**Homo sapiens SEPTIN11 (Septin-11) (entries 1 to 241 of 1205)**

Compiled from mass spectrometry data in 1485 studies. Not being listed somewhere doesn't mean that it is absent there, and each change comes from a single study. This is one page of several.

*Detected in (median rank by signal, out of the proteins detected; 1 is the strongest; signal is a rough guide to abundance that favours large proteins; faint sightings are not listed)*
- MRC-5 cells (Homo sapiens with Simian adenovirus Y25 with Severe acute respiratory syndrome coronavirus 2)  rank 78 of 5900 (1 study)
- HFE145 cells  rank 63 of 2400 (1 study)
- LGG275 astrocytoma cells  rank 110 of 5300 (1 study)
- NLF cells  rank 91 of 3600 (1 study)
- NBL-S cells  rank 100 of 3900 (1 study)
- dorsolateral prefrontal cortex  rank 98 of 2800 (1 study)
- MRC-5 cells  rank 120 of 3500 (3 studies, 74 to 270)
- lentoid bodies  rank 190 of 8700 (1 study)
- temporal cortex  rank 140 of 4800 (2 studies, 110 to 180)
- NUGC-4 cells  rank 100 of 2300 (1 study)
- glioblastoma tumor  rank 120 of 3100 (1 study)
- TIG-3 cells  rank 170 of 6700 (1 study)
- MKN45 cells  rank 110 of 2400 (1 study)
- high-grade glioma  rank 130 of 3500 (2 studies, 93 to 170)
- bone marrow-derived mesenchymal stromal cells  rank 62 of 650 (1 study)
- cerebral cortex  rank 170 of 4600 (6 studies, 96 to 300)
- frontal cortex  rank 150 of 3500 (6 studies, 120 to 380)
- meibomian gland carcinoma cells  rank 160 of 3800 (1 study)
- olfactory bulb  rank 150 of 3000 (2 studies, 140 to 160)
- hepatic stellate cells  rank 220 of 6400 (1 study)
- Tig120 fibroblasts  rank 170 of 3500 (1 study)
- brain  rank 180 of 4300 (6 studies, 87 to 380)
- iPSC-derived astrocytes (Homo sapiens with JC polyomavirus)  rank 250 of 7600 (1 study)
- WI-38 cells  rank 150 of 2500 (1 study)
- premotor cortex  rank 180 of 3700 (1 study)
- differentiated neural progenitor cells  rank 240 of 5900 (1 study)
- HFF-1 cells (Homo sapiens with Human betaherpesvirus 5)  rank 220 of 5100 (1 study)
- middle temporal gyrus  rank 180 of 3200 (1 study)
- skin-derived mast cells  rank 210 of 4100 (1 study)
- HCA2 fibroblasts  rank 150 of 2000 (1 study)
- sensorimotor cortex  rank 190 of 3200 (1 study)
- midbrain organoids  rank 230 of 4400 (2 studies, 130 to 320)
- myoblasts (Homo sapiens with Zika virus)  rank 200 of 3300 (1 study)
- prefrontal cortex  rank 140 of 1500 (2 studies, 100 to 180)
- myoblasts  rank 190 of 2700 (2 studies, 180 to 190)
- fibroblastic foci  rank 160 of 2000 (2 studies, 120 to 200)
- menstrual blood-derived mesenchymal stem cells  rank 130 of 1300 (1 study)
- dental pulp stem cells  rank 250 of 4400 (1 study)
- HFF-1 cells  rank 260 of 4700 (4 studies, 150 to 360)
- metastatic pancreatic ductal adenocarcinoma tumor  rank 320 of 7000 (1 study)
- dorsal subventricular zone  rank 110 of 770 (1 study)
- ERα-CALUX cells  rank 260 of 4700 (1 study)
- brown adipocytes  rank 210 of 3100 (1 study)
- bone marrow stromal stem cells  rank 240 of 3700 (1 study)
- pluripotent stem cell-derived neurons  rank 250 of 4100 (1 study)
- perirhinal cortex  rank 270 of 4900 (1 study)
- cerebellar white matter  rank 120 of 890 (1 study)
- hippocampus  rank 260 of 4100 (4 studies, 140 to 780)
- Purkinje cells  rank 240 of 3400 (1 study)
- myotubes  rank 200 of 2500 (3 studies, 160 to 310)
- adipose tissue mast cells  rank 220 of 3000 (1 study)
- dermal fibroblasts  rank 300 of 5300 (10 studies, middle half 260 to 530)
- MD55A3 cells  rank 360 of 7700 (1 study)
- SGBS preadipocytes  rank 210 of 2600 (1 study)
- SW1990 cells  rank 350 of 7000 (1 study)
- foreskin fibroblasts  rank 230 of 3000 (3 studies, 220 to 280)
- ARPE-19 cells  rank 350 of 6600 (2 studies, 260 to 430)
- synovial fibroblasts  rank 200 of 2200 (3 studies, 180 to 1100)
- skin mast cells  rank 240 of 2900 (1 study)
- HMy2.C1R cells  rank 390 of 7700 (1 study)
- kidney tubular epithelial cells  rank 430 of 9200 (1 study)
- lateral ganglionic eminence  rank 120 of 770 (1 study)
- parietal cortex  rank 270 of 3700 (1 study)
- mitral valve  rank 250 of 3000 (1 study)
- skin fibroblasts  rank 290 of 4100 (9 studies, middle half 220 to 360)
- brain organoids (Homo sapiens with Oropouche virus)  rank 330 of 5200 (1 study)
- podocytes  rank 240 of 2700 (2 studies, 200 to 270)
- patient-derived glioblastoma cells  rank 290 of 4100 (1 study)
- LX-2 cells  rank 390 of 7300 (2 studies, 380 to 410)
- BJ fibroblasts  rank 230 of 2500 (1 study)
- induced hepatocytes  rank 350 of 5900 (1 study)
- iPSC-derived myoblasts  rank 350 of 5700 (1 study)
- skeletal muscle myotubes  rank 270 of 3400 (2 studies, 170 to 380)
- Hs68 cells  rank 160 of 1200 (1 study)
- hepatic progenitor cells  rank 270 of 3400 (1 study)
- placental villi (Homo sapiens with Zika virus)  rank 270 of 3200 (1 study)
- SK-N-SH cells  rank 270 of 3300 (1 study)
- iPSC-derived endothelial cells  rank 390 of 6700 (1 study)
- NCI-H1650 cells  rank 270 of 3300 (1 study)
- oral squamous cell carcinoma  rank 320 of 4600 (1 study)
- iPSC-derived cortical neurons  rank 350 of 5500 (2 studies, 260 to 440)
- pancreatic tumor stroma  rank 210 of 1900 (1 study)
- MEL202 R625G-DEG cells  rank 420 of 7900 (1 study)
- SK-N-SH cells (Homo sapiens with West Nile virus)  rank 270 of 3200 (1 study)
- bone marrow mesenchymal stromal cells  rank 340 of 4800 (2 studies, 210 to 460)
- hTERT-BJ-5ta fibroblasts  rank 230 of 2300 (1 study)
- entorhinal cortex  rank 340 of 4800 (1 study)
- SK-N-SH cells (Homo sapiens with Japanese encephalitis virus)  rank 280 of 3200 (1 study)
- bone marrow mesenchymal progenitor cells  rank 290 of 3500 (1 study)
- iPSC-derived dopaminergic neurons  rank 460 of 8800 (1 study)
- ventricular zone  rank 250 of 2600 (1 study)
- Ewing sarcoma cells  rank 420 of 7300 (1 study)
- placental villi  rank 280 of 3200 (1 study)
- pancreatic tumor  rank 350 of 5100 (4 studies, 270 to 810)
- mesenchymal stem cells  rank 350 of 4800 (4 studies, 140 to 1000)
- liver sinusoidal endothelial cells  rank 420 of 6800 (1 study)
- cardiac fibroblasts  rank 290 of 3200 (2 studies, 280 to 300)
- cerebellar cortex  rank 170 of 1100 (2 studies, 120 to 220)
- SNU-387 cells  rank 400 of 6300 (2 studies, 270 to 540)
- HFF-1 cells (Homo sapiens with Monkeypox virus)  rank 280 of 3000 (1 study)
- lymphoma cell lines  rank 490 of 9100 (1 study)
- occipital cortex  rank 320 of 3800 (1 study)
- glomeruli  rank 310 of 3400 (2 studies, 98 to 510)
- temporal lobe  rank 330 of 3800 (1 study)
- RD cells (Homo sapiens with Enterovirus A71)  rank 270 of 2600 (1 study)
- amygdala  rank 220 of 1700 (1 study)
- endometrial stromal cells  rank 190 of 1300 (1 study)
- iPSC-derived midbrain progenitor cells  rank 440 of 6700 (1 study)
- platelets  rank 300 of 3100 (7 studies, 240 to 780)
- neuroepithelial stem cells  rank 310 of 3200 (1 study)
- neural stem cell spheroids  rank 280 of 2600 (1 study)
- OV81.2 cells  rank 470 of 7200 (1 study)
- DKFZ-BT66 cells  rank 420 of 5700 (1 study)
- NT2 cells  rank 440 of 6100 (2 studies, 350 to 540)
- TT cells  rank 520 of 8100 (1 study)
- spinal cord  rank 160 of 820 (1 study)
- HK-2 cells (Homo sapiens with Severe acute respiratory syndrome coronavirus 2)  rank 380 of 4300 (1 study)
- thoracic aorta  rank 480 of 6800 (1 study)
- RD cells  rank 510 of 7700 (2 studies, 450 to 560)
- fibroblasts  rank 440 of 5700 (6 studies, 390 to 690)
- RCC4 cells  rank 470 of 6300 (1 study)
- hepatocyte-like cells  rank 340 of 3300 (1 study)
- DKFZ-BT40 cells  rank 440 of 5600 (1 study)
- medial ganglionic eminence  rank 160 of 760 (1 study)
- iPSC-derived astrocytes  rank 490 of 6800 (4 studies, 400 to 830)
- kidney organoids  rank 370 of 3800 (2 studies, 350 to 400)
- subplate  rank 170 of 830 (1 study)
- OPM-2 cells  rank 540 of 8100 (1 study)
- RPTEC/TERT1 cells  rank 350 of 3300 (2 studies, 310 to 390)
- BT40 cells  rank 410 of 4600 (1 study)
- mature scar  rank 230 of 1400 (1 study)
- pancreatic neuroendocrine neoplasm  rank 510 of 7000 (1 study)
- HUVEC  rank 480 of 6000 (7 studies, 230 to 1300)
- testicular peritubular cells  rank 210 of 1200 (1 study)
- striatum  rank 180 of 840 (1 study)
- cortical plate  rank 310 of 2600 (1 study)
- PNT1A cells  rank 450 of 5300 (1 study)
- neural stem cells  rank 570 of 8400 (2 studies, 470 to 660)
- brainstem organoids  rank 340 of 3000 (1 study)
- choroid plexus organoids  rank 500 of 6300 (1 study)
- SK-MEL-239 cells  rank 440 of 4700 (1 study)
- UPMM3 cells  rank 370 of 3200 (1 study)
- low-grade serous ovarian carcinoma cell lines  rank 480 of 5500 (1 study)
- cerebral organoids  rank 470 of 5400 (9 studies, middle half 320 to 540)
- cytotrophoblast progenitor cells  rank 350 of 2900 (1 study)
- BE(2)-C cells  rank 480 of 5400 (2 studies, 170 to 800)
- hTERT RPE-1 cells  rank 550 of 7100 (3 studies, 370 to 2100)
- SH-SY5Y cells  rank 560 of 7300 (14 studies, middle half 360 to 940)
- SK-N-SH cells (Homo sapiens with Severe acute respiratory syndrome coronavirus 2)  rank 450 of 4600 (1 study)
- hESC-derived organoids  rank 560 of 7200 (1 study)
- glomerulus  rank 250 of 1400 (5 studies, 150 to 560)
- white matter  rank 300 of 2000 (6 studies, 200 to 470)
- frontal lobe  rank 360 of 3000 (1 study)
- UPMM2 cells  rank 360 of 3000 (1 study)
- cerebellum  rank 410 of 3700 (5 studies, 160 to 600)
- neural progenitor cells  rank 420 of 4000 (6 studies, 250 to 1300)
- substantia nigra  rank 380 of 3200 (4 studies, 290 to 440)
- HFFF-TERT fibroblasts (Homo sapiens with Vaccinia virus)  rank 560 of 6900 (2 studies, 410 to 720)
- valve interstitial cells  rank 590 of 7600 (1 study)
- SCC13 cells  rank 450 of 4400 (1 study)
- HFFF-TERT fibroblasts  rank 570 of 6900 (2 studies, 390 to 750)
- kidney tubules  rank 490 of 5000 (1 study)
- melanoma  rank 600 of 7300 (3 studies, 330 to 720)
- GSC456 glioblastoma stem cells  rank 580 of 7000 (1 study)
- meninges  rank 370 of 2800 (2 studies, 270 to 470)
- cardiac microtissue  rank 400 of 3300 (1 study)
- LP-1 cells  rank 630 of 8100 (1 study)
- cortical organoids  rank 490 of 4800 (5 studies, 410 to 900)
- adipocytes  rank 430 of 3700 (2 studies, 380 to 480)
- KGN cells  rank 450 of 4100 (3 studies, 360 to 650)
- NT2-D1 cells  rank 490 of 4800 (1 study)
- luminal progenitor cells  rank 540 of 5800 (1 study)
- PANC-1 and stellate cell co-culture  rank 340 of 2200 (1 study)
- bronchial epithelial cells (Homo sapiens with Severe acute respiratory syndrome coronavirus 2)  rank 520 of 5400 (1 study)
- BJ-5ta cells  rank 580 of 6400 (1 study)
- lung alveoli  rank 300 of 1700 (1 study)
- HT-1080 cells  rank 500 of 4600 (4 studies, 490 to 860)
- HUVEC-CS cells  rank 560 of 5900 (1 study)
- dermis  rank 310 of 1800 (2 studies, 180 to 440)
- Hs 578T cells  rank 550 of 5600 (2 studies, 460 to 640)
- fibroblasts (Homo sapiens with Murine respirovirus)  rank 630 of 7300 (1 study)
- trophectoderm stem cells  rank 400 of 3000 (1 study)
- A1847 cells  rank 490 of 4400 (1 study)
- femoral artery  rank 450 of 3600 (1 study)
- pheochromocytoma cells  rank 450 of 3600 (1 study)
- coronary artery  rank 220 of 880 (1 study)
- ovarian tumor  rank 640 of 7300 (3 studies, 410 to 870)
- KM12 cells  rank 550 of 5500 (2 studies, 420 to 680)
- KCNR cells  rank 700 of 8700 (1 study)
- KYSE-270 cells  rank 690 of 8300 (1 study)
- HPNE cells  rank 530 of 4900 (1 study)
- MCF7-TR cells  rank 430 of 3100 (1 study)
- medulla oblongata  rank 410 of 2900 (1 study)
- U-87 MG cells  rank 550 of 5200 (4 studies, 520 to 1300)
- visceral adipose tissue  rank 370 of 2300 (3 studies, 340 to 580)
- RC-K8 cells  rank 690 of 7800 (1 study)
- cultured cancer cells  rank 710 of 8300 (1 study)
- bronchial epithelial cells (Homo sapiens with Severe acute respiratory syndrome-related coronavirus)  rank 580 of 5400 (1 study)
- astrocytes  rank 500 of 4000 (3 studies, 480 to 1100)
- SK-N-BE(2)-C cells  rank 540 of 4700 (1 study)
- ovary  rank 470 of 3600 (2 studies, 210 to 730)
- UPMD2 cells  rank 440 of 3200 (1 study)
- Panc-1 cells  rank 610 of 5900 (7 studies, 430 to 1600)
- PSN1 cells  rank 750 of 8900 (1 study)
- pancreatic tumor epithelium  rank 450 of 3200 (1 study)
- embryoid bodies  rank 680 of 7200 (1 study)
- iris  rank 420 of 2800 (1 study)
- NCI-H660 cells  rank 780 of 9500 (1 study)
- spleen  rank 460 of 3200 (1 study)
- iPSC-derived neurons  rank 660 of 6600 (5 studies, 540 to 1300)
- BT-474 cells  rank 620 of 5800 (4 studies, 420 to 2100)
- HLE-B3 cells  rank 550 of 4600 (1 study)
- medulloblastoma  rank 720 of 7700 (2 studies, 600 to 840)
- ACHN cells  rank 480 of 3400 (1 study)
- MAST109 cells  rank 770 of 8700 (1 study)
- IMR-32 cells  rank 460 of 3200 (1 study)
- colon submucosa/wall  rank 450 of 3000 (1 study)
- internal thoracic artery endothelial cells  rank 460 of 3000 (1 study)
- iPSC-derived cardiac cells  rank 690 of 6800 (1 study)
- SaOS-2 cells  rank 700 of 7000 (1 study)
- medulla-derived Silk-Ovarioids  rank 200 of 580 (1 study)
- gingival fibroblasts (Homo sapiens with Human alphaherpesvirus 1)  rank 610 of 5200 (1 study)
- HCCLM3 cells  rank 650 of 5800 (1 study)
- bronchial epithelial cells  rank 520 of 3700 (3 studies, 410 to 1500)
- induced neurons  rank 650 of 5900 (5 studies, 180 to 1400)
- iPSC-derived skeletal muscle cells  rank 290 of 1200 (1 study)
- Hs 766T cells  rank 450 of 2700 (1 study)
- Mast97 cells  rank 810 of 8700 (1 study)
- iPSC-derived cardioids  rank 590 of 4600 (1 study)
- C1R cells  rank 410 of 2200 (1 study)
- glioma stem cells  rank 740 of 7000 (3 studies, 270 to 1400)
- differentiated neurons  rank 500 of 3200 (1 study)
- mobilized peripheral blood CD34+ cells  rank 800 of 8300 (1 study)
- AC16 cells (Homo sapiens with Severe acute respiratory syndrome coronavirus 2)  rank 580 of 4400 (1 study)
- 2102Ep cells  rank 500 of 3200 (1 study)
- brainstem  rank 560 of 4000 (1 study)
- MO3.13 cells  rank 380 of 1800 (4 studies, 220 to 820)
- infrarenal aorta  rank 430 of 2300 (1 study)
- dermal lymphatic endothelial cells  rank 600 of 4600 (1 study)
- 3D bone model  rank 510 of 3300 (1 study)
- BEAS-2B cells  rank 640 of 5100 (2 studies, 620 to 650)